5568814 (3-oxoacyl-[acyl-carrier-protein] reductase), Aedes aegypti

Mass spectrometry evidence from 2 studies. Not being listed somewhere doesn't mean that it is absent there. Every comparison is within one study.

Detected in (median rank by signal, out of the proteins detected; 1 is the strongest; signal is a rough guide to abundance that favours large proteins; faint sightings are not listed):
• testis (Aedes aegypti with Wolbachia pipientis)	no. 6 of 2400 (1 study)
• Aag-2 cells	no. 97 of 1400 (1 study)
• Aag-2 cells (Aedes aegypti with Chikungunya virus)	no. 94 of 1300 (1 study)

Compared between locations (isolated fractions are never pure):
• early embryo vs testis — Aedes aegypti — quantified only in testis (n=3)